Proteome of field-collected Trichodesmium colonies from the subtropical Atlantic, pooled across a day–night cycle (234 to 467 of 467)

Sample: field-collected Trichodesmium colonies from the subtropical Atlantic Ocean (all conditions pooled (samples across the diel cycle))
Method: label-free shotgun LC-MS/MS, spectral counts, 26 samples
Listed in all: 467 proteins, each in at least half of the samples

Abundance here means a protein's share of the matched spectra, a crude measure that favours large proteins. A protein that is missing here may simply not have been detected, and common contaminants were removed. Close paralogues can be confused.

234. argC, N-acetyl-gamma-glutamyl-phosphate reductase from Trichodesmium  0.084%, detected in 25 of 26
235. D5R40_09990, Isocitrate dehydrogenase from Okeania hirsuta  0.084%, detected in 25 of 26
236. Tery_3832, YbjN domain-containing protein from Trichodesmium  0.084%
237. Tery_1966, CAB/ELIP/HLIP family protein from Trichodesmium  0.083%, detected in 24 of 26
238. betaTub56D, Tubulin beta-1 chain from Drosophila melanogaster  0.082%, detected in 24 of 26
239. apcB, Allophycocyanin beta chain from Thermosynechococcus vestitus  0.082%, detected in 22 of 26
240. TCAL_06108, Uncharacterized protein from Tigriopus californicus  0.081%, detected in 23 of 26
241. rpoB, DNA-directed RNA polymerase subunit beta from Trichodesmium  0.08%, detected in 24 of 26
242. atpD, ATP synthase subunit beta from Nostoc sp.  0.08%
243. D5R40_26495, SLH domain-containing protein from Okeania hirsuta  0.079%, detected in 23 of 26
244. Tery_2743, Nucleotide-binding protein Tery_2743 from Trichodesmium  0.079%, detected in 23 of 26
245. Tery_4692, Methylenetetrahydrofolate reductase from Trichodesmium  0.079%, detected in 24 of 26
246. D5R40_15380, cysteine synthase from Okeania hirsuta  0.079%
247. clpP3, Probable ATP-dependent Clp protease proteolytic subunit 3 from Synechocystis sp.  0.079%, detected in 23 of 26
248. rpsQ, Small ribosomal subunit protein uS17 from Trichodesmium  0.077%
249. D5R40_01265, Flotillin family protein from Okeania hirsuta  0.076%, detected in 24 of 26
250. rplX, Large ribosomal subunit protein uL24 from Trichodesmium  0.076%, detected in 25 of 26
251. fcl, GDP-L-fucose synthase from Okeania hirsuta  0.075%, detected in 24 of 26
252. D5R40_35360, Polyketide beta-ketoacyl:ACP synthase from Okeania hirsuta  0.075%, detected in 25 of 26
253. Tery_2745, DNA recombination-mediator protein A from Trichodesmium  0.073%, detected in 25 of 26
254. D5R40_06680, NAD-dependent malic enzyme from Okeania hirsuta  0.072%, detected in 25 of 26
255. argG, Argininosuccinate synthase from Trichodesmium  0.072%, detected in 25 of 26
256. COO91_05059, Glutathione S-transferase from Nostoc flagelliforme  0.072%
257. fabI, Enoyl-[acyl-carrier-protein] reductase from Trichodesmium  0.072%, detected in 25 of 26
258. pdhA, Pyruvate dehydrogenase E1 component subunit alpha from Trichodesmium  0.071%
259. Tery_3815, Uncharacterized protein from Trichodesmium  0.071%, detected in 20 of 26
260. Tery_2669, Protein tas from Trichodesmium  0.071%, detected in 24 of 26
261. D5R40_02180, Photosystem I reaction center subunit XII from Okeania hirsuta  0.071%
262. atpF2, ATP synthase subunit b' from Trichodesmium  0.069%, detected in 21 of 26
263. Tery_4196, D-3-phosphoglycerate dehydrogenase from Trichodesmium  0.069%
264. Tery_0313, Band 7 protein from Trichodesmium  0.069%
265. Tery_0275, Glucose-methanol-choline oxidoreductase from Trichodesmium  0.069%, detected in 23 of 26
266. frr, Ribosome-recycling factor from Okeania hirsuta  0.068%, detected in 23 of 26
267. Tery_3424, Thylakoid lumen protein from Trichodesmium  0.068%, detected in 22 of 26
268. dnaK2, Chaperone protein dnaK2 from Thermosynechococcus vestitus  0.067%
269. rplI, Large ribosomal subunit protein bL9 from Trichodesmium  0.067%, detected in 20 of 26
270. fld, Flavodoxin from Trichodesmium  0.066%, detected in 24 of 26
271. Tery_1792, 3'(2'),5'-bisphosphate nucleotidase from Trichodesmium  0.066%, detected in 25 of 26
272. rplT, Large ribosomal subunit protein bL20 from Okeania hirsuta  0.066%
273. Tery_4723, TPR repeat from Trichodesmium  0.066%
274. Tery_0314, Band 7 protein from Trichodesmium  0.065%, detected in 23 of 26
275. TCAL_07485, Myosin motor domain-containing protein from Tigriopus californicus  0.065%
276. rpsS, Small ribosomal subunit protein uS19 from Okeania hirsuta  0.064%
277. leuB, 3-isopropylmalate dehydrogenase from Trichodesmium  0.063%, detected in 22 of 26
278. D5R40_29025, Bleomycin hydrolase from Okeania hirsuta  0.063%, detected in 21 of 26
279. bipA, Large ribosomal subunit assembly factor BipA from Trichodesmium  0.063%
280. A0A3S8IFN5, MgiN from Okeania hirsuta  0.062%, detected in 21 of 26
281. thrS, Threonine--tRNA ligase from Okeania hirsuta  0.062%, detected in 24 of 26
282. ndhK, NAD(P)H-quinone oxidoreductase subunit K from Trichodesmium  0.061%, detected in 23 of 26
283. Tery_3619, TPM domain-containing protein from Trichodesmium  0.061%, detected in 23 of 26
284. infA, Translation initiation factor IF-1 from Trichodesmium  0.061%, detected in 22 of 26
285. psbU, Photosystem II extrinsic protein U from Trichodesmium  0.06%, detected in 21 of 26
286. Tery_2943, DUF3747 domain-containing protein from Trichodesmium  0.059%, detected in 25 of 26
287. D5R40_25495, Serpin family protein from Okeania hirsuta  0.059%, detected in 24 of 26
288. TCAL_14653, Adenosylhomocysteinase from Tigriopus californicus  0.057%, detected in 21 of 26
289. Tery_0033, TPM domain-containing protein from Trichodesmium  0.057%, detected in 20 of 26
290. groEL, Chaperonin GroEL from Nostoc flagelliforme  0.055%, detected in 25 of 26
291. D5R40_19810, Isoaspartyl peptidase from Okeania hirsuta  0.055%, detected in 25 of 26
292. rplR, Large ribosomal subunit protein uL18 from Trichodesmium  0.055%, detected in 25 of 26
293. Tery_4063, Co-chaperone DjlA N-terminal domain-containing protein from Trichodesmium  0.055%, detected in 22 of 26
294. glgA, Glycogen synthase from Okeania hirsuta  0.054%, detected in 22 of 26
295. gcvP, Glycine dehydrogenase (decarboxylating) from Trichodesmium  0.054%
296. C7M84_012693, Citrate synthase from Penaeus vannamei  0.053%, detected in 20 of 26
297. D5R40_04825, Transketolase from Okeania hirsuta  0.053%, detected in 22 of 26
298. Tery_1834, 6-phosphogluconate dehydrogenase, decarboxylating from Trichodesmium  0.052%, detected in 22 of 26
299. Ak1, Adenylate kinase 1 from Drosophila melanogaster  0.052%, detected in 19 of 26
300. D5R40_09570, UDP-glucose 6-dehydrogenase from Okeania hirsuta  0.052%, detected in 24 of 26
301. D5R40_14770, TerD family protein from Okeania hirsuta  0.05%, detected in 22 of 26
302. rplM, Large ribosomal subunit protein uL13 from Trichodesmium  0.05%, detected in 23 of 26
303. D5R40_08860, NUDIX hydrolase from Okeania hirsuta  0.05%, detected in 23 of 26
304. D5R40_03465, DUF1499 domain-containing protein from Okeania hirsuta  0.049%, detected in 21 of 26
305. D5R40_17890, Uncharacterized protein from Okeania hirsuta  0.048%, detected in 22 of 26
306. dapB, 4-hydroxy-tetrahydrodipicolinate reductase from Okeania hirsuta  0.048%, detected in 22 of 26
307. rpsH, Small ribosomal subunit protein uS8 from Trichodesmium  0.048%, detected in 25 of 26
308. atpA, ATP synthase subunit alpha from Nostoc sp.  0.048%, detected in 24 of 26
309. psbB, Photosystem II CP47 reaction center protein from Trichodesmium  0.048%, detected in 23 of 26
310. glgB, 1,4-alpha-glucan branching enzyme GlgB from Trichodesmium  0.048%, detected in 25 of 26
311. psbQ, Photosystem II protein PsbQ from Okeania hirsuta  0.047%, detected in 21 of 26
312. ndhM, NAD(P)H-quinone oxidoreductase subunit M from Trichodesmium  0.046%, detected in 22 of 26
313. Tery_3306, IMP dehydrogenase subunit from Trichodesmium  0.046%, detected in 19 of 26
314. TCAL_09238, Tropomyosin from Tigriopus californicus  0.046%, detected in 21 of 26
315. Tery_1296, 4-alpha-glucanotransferase from Trichodesmium  0.045%, detected in 21 of 26
316. Tery_2966, Hydroxyneurosporene-O-methyltransferase from Trichodesmium  0.044%, detected in 22 of 26
317. Tery_1455, Plasmid stabilization system from Trichodesmium  0.044%, detected in 25 of 26
318. glgA, Glycogen synthase from Trichodesmium  0.044%, detected in 19 of 26
319. Tery_1355, Hemolysin-type calcium-binding region from Trichodesmium  0.043%, detected in 19 of 26
320. Tery_1580, Citrate synthase from Trichodesmium  0.043%, detected in 22 of 26
321. tig, Trigger factor from Trichodesmium  0.043%, detected in 21 of 26
322. Tery_1952, SPFH domain, Band 7 family protein from Trichodesmium  0.043%, detected in 17 of 26
323. Tery_3959, thioredoxin-dependent peroxiredoxin from Trichodesmium  0.043%, detected in 18 of 26
324. purH, Bifunctional purine biosynthesis protein PurH from Trichodesmium  0.043%, detected in 23 of 26
325. adk, Adenylate kinase from Trichodesmium  0.042%, detected in 18 of 26
326. C7M84_002269, Glyceraldehyde-3-phosphate dehydrogenase from Penaeus vannamei  0.042%, detected in 20 of 26
327. rph, Ribonuclease PH from Okeania hirsuta  0.042%
328. rplB, Large ribosomal subunit protein uL2 from Okeania hirsuta  0.042%
329. D5R40_24620, Peptidase M16C associated domain-containing protein from Okeania hirsuta  0.041%, detected in 21 of 26
330. rplC, Large ribosomal subunit protein uL3 from Okeania hirsuta  0.041%, detected in 20 of 26
331. Tery_2327, Arsenite-activated ATPase ArsA from Trichodesmium  0.04%, detected in 25 of 26
332. D5R40_09510, ATP-dependent Clp protease ATP-binding subunit from Okeania hirsuta  0.04%, detected in 20 of 26
333. rplK, Large ribosomal subunit protein uL11 from Okeania hirsuta  0.038%, detected in 17 of 26
334. Tery_0699, Dihydropteroate synthase from Trichodesmium  0.037%, detected in 20 of 26
335. Tery_0171, 3-deoxy-D-arabinoheptulosonate-7-phosphate synthase from Trichodesmium  0.037%, detected in 21 of 26
336. folE2, GTP cyclohydrolase 1 2 from Nostoc sp.  0.036%, detected in 19 of 26
337. TCAL_05540, Troponin T from Tigriopus californicus  0.036%, detected in 18 of 26
338. Tery_5053, Stress protein from Trichodesmium  0.036%, detected in 18 of 26
339. Tery_3451, Probable small ribosomal subunit protein cS23 from Trichodesmium  0.036%, detected in 17 of 26
340. Tery_3948, NAD-dependent epimerase/dehydratase from Trichodesmium  0.035%, detected in 23 of 26
341. lysA, Diaminopimelate decarboxylase from Trichodesmium  0.035%, detected in 20 of 26
342. D5R40_15925, Disulfide bond formation protein DsbA from Okeania hirsuta  0.035%, detected in 25 of 26
343. ndhO, NAD(P)H-quinone oxidoreductase subunit O from Trichodesmium  0.035%, detected in 21 of 26
344. C7M84_020402, Heat shock 70 kDa protein cognate 4 from Penaeus vannamei  0.035%, detected in 21 of 26
345. Tery_1108, UBA/THIF-type NAD/FAD binding fold from Trichodesmium  0.034%, detected in 19 of 26
346. Tery_1189, Uncharacterized protein from Trichodesmium  0.034%, detected in 19 of 26
347. trxA, Thioredoxin from Synechocystis sp.  0.034%, detected in 18 of 26
348. carB, Carbamoyl phosphate synthase large chain from Trichodesmium  0.034%, detected in 18 of 26
349. Tery_2756, Aldo/keto reductase from Trichodesmium  0.033%, detected in 23 of 26
350. lysS, Lysine--tRNA ligase from Trichodesmium  0.033%, detected in 16 of 26
351. Tery_3389, CP12 domain-containing protein from Trichodesmium  0.033%, detected in 18 of 26
352. pheS, Phenylalanine--tRNA ligase alpha subunit from Trichodesmium  0.033%, detected in 21 of 26
353. Tery_2173, Methyltransferase type 11 from Trichodesmium  0.032%, detected in 22 of 26
354. Tery_2559, Flavodoxin from Trichodesmium  0.032%, detected in 17 of 26
355. trpA, Tryptophan synthase alpha chain from Trichodesmium  0.032%, detected in 20 of 26
356. Tery_0216, Transcriptional regulator, AbrB family from Trichodesmium  0.032%, detected in 23 of 26
357. Tery_1928, Acetolactate synthase, large subunit from Trichodesmium  0.032%, detected in 21 of 26
358. Tery_0295, Aminopeptidase N from Trichodesmium  0.031%, detected in 19 of 26
359. rpmC, Large ribosomal subunit protein uL29 from Trichodesmium  0.031%, detected in 19 of 26
360. C7M84_012591, Actin 1 from Penaeus vannamei  0.031%, detected in 15 of 26
361. Tery_2218, Coproporphyrinogen III oxidase from Trichodesmium  0.031%, detected in 20 of 26
362. TCAL_08587, arginine kinase from Tigriopus californicus  0.03%, detected in 17 of 26
363. rpoC1, DNA-directed RNA polymerase subunit gamma from Trichodesmium  0.03%, detected in 18 of 26
364. argJ, Arginine biosynthesis bifunctional protein ArgJ from Trichodesmium  0.03%, detected in 18 of 26
365. Tery_2334, Gas vesicle protein GvpN from Trichodesmium  0.03%, detected in 22 of 26
366. Tery_3895, Uncharacterized protein from Trichodesmium  0.03%, detected in 19 of 26
367. A0A3N6PK65, Rpn family recombination-promoting nuclease/putative transposase from Okeania hirsuta  0.03%, detected in 23 of 26
368. Tery_0875, Anion-transporting ATPase from Trichodesmium  0.03%, detected in 20 of 26
369. Tery_0152, Orc1-like AAA ATPase domain-containing protein from Trichodesmium  0.03%, detected in 18 of 26
370. aspS, Aspartate--tRNA(Asp/Asn) ligase from Trichodesmium  0.03%, detected in 20 of 26
371. Tery_4020, DUF4090 domain-containing protein from Trichodesmium  0.03%, detected in 19 of 26
372. Tery_5019, ThiJ/PfpI from Trichodesmium  0.03%, detected in 17 of 26
373. sufC, Fe-S cluster assembly ATPase SufC from Okeania hirsuta  0.029%, detected in 20 of 26
374. Tery_0466, glutamate synthase (ferredoxin) from Trichodesmium  0.029%, detected in 19 of 26
375. zwf, Glucose-6-phosphate 1-dehydrogenase from Okeania hirsuta  0.029%, detected in 20 of 26
376. D5R40_26500, PhoX family phosphatase from Okeania hirsuta  0.028%, detected in 19 of 26
377. Tery_1188, Uncharacterized protein from Trichodesmium  0.028%, detected in 17 of 26
378. D5R40_22565, YlqD protein from Okeania hirsuta  0.028%, detected in 20 of 26
379. moeB, Molybdopterin-synthase adenylyltransferase MoeB from Okeania hirsuta  0.028%, detected in 18 of 26
380. rpoC2, DNA-directed RNA polymerase subunit beta' from Trichodesmium  0.028%, detected in 16 of 26
381. C7M84_009035, ADP/ATP translocase from Penaeus vannamei  0.027%, detected in 20 of 26
382. rpoA, DNA-directed RNA polymerase subunit alpha from Trichodesmium  0.027%, detected in 19 of 26
383. Tery_4567, Homoserine dehydrogenase from Trichodesmium  0.027%, detected in 20 of 26
384. Tery_3563, NmrA-like from Trichodesmium  0.027%, detected in 17 of 26
385. TCAL_05232, Myosin motor domain-containing protein from Tigriopus californicus  0.027%, detected in 16 of 26
386. Tery_3284, PfkB from Trichodesmium  0.027%, detected in 20 of 26
387. tatA, Sec-independent protein translocase protein TatA from Trichodesmium  0.026%, detected in 20 of 26
388. ndhH, NAD(P)H-quinone oxidoreductase subunit H from Trichodesmium  0.026%, detected in 20 of 26
389. Tery_0999, Phycobilisome linker polypeptide from Trichodesmium  0.026%, detected in 14 of 26
390. D5R40_15490, ParM/StbA family protein from Okeania hirsuta  0.026%, detected in 23 of 26
391. Tery_4311, Glutamate dehydrogenase from Trichodesmium  0.025%, detected in 14 of 26
392. ssl1918, Ssl1918 protein from Synechocystis sp.  0.025%, detected in 18 of 26
393. Tery_1511, RNAse R from Trichodesmium  0.025%, detected in 16 of 26
394. Tery_2181, Phosphoglycerate mutase from Trichodesmium  0.025%, detected in 18 of 26
395. psbV, Photosystem II extrinsic protein V from Trichodesmium  0.025%, detected in 18 of 26
396. tlr0576, 6-phosphogluconate dehydrogenase, decarboxylating from Thermosynechococcus vestitus  0.025%, detected in 17 of 26
397. Tery_1774, 5'-nucleotidase from Trichodesmium  0.025%, detected in 16 of 26
398. asd, Aspartate-semialdehyde dehydrogenase from Trichodesmium  0.024%, detected in 16 of 26
399. Tery_0483, Ribonuclease, Rne/Rng family from Trichodesmium  0.024%, detected in 16 of 26
400. C7M84_009706, Malate dehydrogenase from Penaeus vannamei  0.024%, detected in 19 of 26
401. Tery_2876, Uncharacterized protein from Trichodesmium  0.023%, detected in 18 of 26
402. RpS28b, Small ribosomal subunit protein eS28 from Drosophila melanogaster  0.023%, detected in 20 of 26
403. Tery_4505, Outer membrane efflux protein from Trichodesmium  0.023%, detected in 18 of 26
404. Tery_3380, ATPase AAA-2 from Trichodesmium  0.023%, detected in 17 of 26
405. Tery_2704, peptidylprolyl isomerase from Trichodesmium  0.023%, detected in 15 of 26
406. leuS, Leucine--tRNA ligase from Trichodesmium  0.022%, detected in 20 of 26
407. Tery_4511, Glutathione S-transferase-like from Trichodesmium  0.022%, detected in 15 of 26
408. Tery_1149, Single-stranded DNA-binding protein from Trichodesmium  0.022%, detected in 17 of 26
409. D5R40_19365, Uncharacterized protein from Okeania hirsuta  0.021%, detected in 15 of 26
410. Tery_4503, UspA from Trichodesmium  0.02%, detected in 16 of 26
411. Tery_0221, Aminoglycoside phosphotransferase domain-containing protein from Trichodesmium  0.02%, detected in 14 of 26
412. Tery_4630, UDP-glucose 4-epimerase from Trichodesmium  0.02%, detected in 17 of 26
413. purL, Phosphoribosylformylglycinamidine synthase subunit PurL from Trichodesmium  0.02%, detected in 16 of 26
414. gatB, Aspartyl/glutamyl-tRNA(Asn/Gln) amidotransferase subunit B from Okeania hirsuta  0.02%, detected in 16 of 26
415. tpiA, Triosephosphate isomerase from Candidatus Synechococcus calcipolaris G9  0.02%, detected in 15 of 26
416. atpB, ATP synthase subunit a from Trichodesmium  0.019%, detected in 14 of 26
417. Tery_2960, Uncharacterized protein from Trichodesmium  0.019%, detected in 18 of 26
418. Tery_1832, Alcohol dehydrogenase, zinc-binding from Trichodesmium  0.019%, detected in 14 of 26
419. rplJ, Large ribosomal subunit protein uL10 from Trichodesmium  0.019%, detected in 15 of 26
420. C7M84_017087, Troponin H from Penaeus vannamei  0.019%, detected in 13 of 26
421. Tery_0766, DUF4351 domain-containing protein from Trichodesmium  0.019%, detected in 16 of 26
422. Tery_4624, Alpha-glucosidase from Trichodesmium  0.019%, detected in 16 of 26
423. menB, 1,4-dihydroxy-2-naphthoyl-CoA synthase from Okeania hirsuta  0.018%, detected in 15 of 26
424. htpG, Molecular chaperone HtpG from Okeania hirsuta  0.018%, detected in 15 of 26
425. Tery_1023, Aminotransferase from Trichodesmium  0.018%, detected in 17 of 26
426. Tery_1229, UPF0367 protein Tery_1229 from Trichodesmium  0.018%, detected in 17 of 26
427. D5R40_09035, Rpn family recombination-promoting nuclease/putative transposase from Okeania hirsuta  0.018%, detected in 17 of 26
428. Tery_0046, Uncharacterized protein from Trichodesmium  0.017%, detected in 15 of 26
429. D5R40_20885, NifX-associated nitrogen fixation protein from Okeania hirsuta  0.017%, detected in 14 of 26
430. Tery_3334, von Willebrand factor, type A from Trichodesmium  0.017%, detected in 16 of 26
431. pfkA, ATP-dependent 6-phosphofructokinase from Okeania hirsuta  0.017%, detected in 16 of 26
432. guaA, GMP synthase [glutamine-hydrolyzing] from Okeania hirsuta  0.017%, detected in 14 of 26
433. rpsF, Small ribosomal subunit protein bS6 from Trichodesmium  0.017%, detected in 14 of 26
434. Tery_4653, Surface antigen (D15) from Trichodesmium  0.016%, detected in 16 of 26
435. mtnP, S-methyl-5'-thioadenosine phosphorylase from Trichodesmium  0.016%, detected in 16 of 26
436. TCAL_09792, 14-3-3 protein zeta from Tigriopus californicus  0.016%, detected in 13 of 26
437. Tery_3438, 3-oxoacyl-[acyl-carrier-protein] reductase from Trichodesmium  0.016%, detected in 15 of 26
438. Tery_5011, Uncharacterized protein from Trichodesmium  0.016%, detected in 14 of 26
439. Tery_2926, Pyruvate kinase from Trichodesmium  0.016%, detected in 13 of 26
440. ntcA, Global nitrogen regulator from Trichodesmium  0.015%, detected in 15 of 26
441. Tery_4685, Cob(I)yrinic acid a,c-diamide adenosyltransferase from Trichodesmium  0.015%, detected in 14 of 26
442. rpsN, Small ribosomal subunit protein uS14 from Okeania hirsuta  0.015%, detected in 15 of 26
443. D5R40_17990, NAD(P) transhydrogenase subunit alpha part 1 from Okeania hirsuta  0.015%, detected in 13 of 26
444. Tery_4500, Putative restriction endonuclease domain-containing protein from Trichodesmium  0.015%, detected in 15 of 26
445. Tery_4163, Uncharacterized protein from Trichodesmium  0.015%, detected in 14 of 26
446. Tery_4169, Adenylosuccinate lyase from Trichodesmium  0.015%, detected in 15 of 26
447. argB, Acetylglutamate kinase from Trichodesmium  0.014%, detected in 15 of 26
448. Tery_3663, Alpha/beta hydrolase fold from Trichodesmium  0.014%, detected in 15 of 26
449. glgX, Glycogen debranching enzyme GlgX from Okeania hirsuta  0.014%, detected in 14 of 26
450. D5R40_26635, phosphoglucomutase (alpha-D-glucose-1,6-bisphosphate-dependent) from Okeania hirsuta  0.014%, detected in 15 of 26
451. D5R40_30540, GMC family oxidoreductase from Okeania hirsuta  0.014%, detected in 14 of 26
452. mAcon1, Aconitate hydratase, mitochondrial from Drosophila melanogaster  0.014%, detected in 15 of 26
453. D5R40_21110, ABC transporter substrate-binding protein from Okeania hirsuta  0.013%, detected in 13 of 26
454. Tery_4229, Methyl-accepting chemotaxis sensory transducer from Trichodesmium  0.013%, detected in 14 of 26
455. Tery_3508, VWFA domain-containing protein from Trichodesmium  0.013%, detected in 13 of 26
456. nifW, Nitrogenase-stabilizing/protective protein NifW from Trichodesmium  0.013%, detected in 13 of 26
457. gshB, Glutathione synthetase from Trichodesmium  0.013%, detected in 14 of 26
458. speE, Polyamine aminopropyltransferase from Trichodesmium  0.013%, detected in 13 of 26
459. Tery_1634, Photosystem I reaction center subunit III from Trichodesmium  0.012%, detected in 13 of 26
460. Tery_1169, Late competence development protein ComFB from Trichodesmium  0.012%, detected in 14 of 26
461. Tery_3732, RNA helicase from Trichodesmium  0.012%, detected in 14 of 26
462. atpC, ATP synthase epsilon chain from Trichodesmium  0.012%, detected in 13 of 26
463. hpf, Ribosome hibernation promoting factor from Trichodesmium  0.011%, detected in 13 of 26
464. gyrA, DNA gyrase subunit A from Trichodesmium  0.011%, detected in 13 of 26
465. ilvD, Dihydroxy-acid dehydratase from Trichodesmium  0.011%, detected in 13 of 26
466. TCAL_00790, Large ribosomal subunit protein eL30 from Tigriopus californicus  0.01%, detected in 13 of 26
467. thiG, Thiazole synthase from Trichodesmium  0.01%, detected in 13 of 26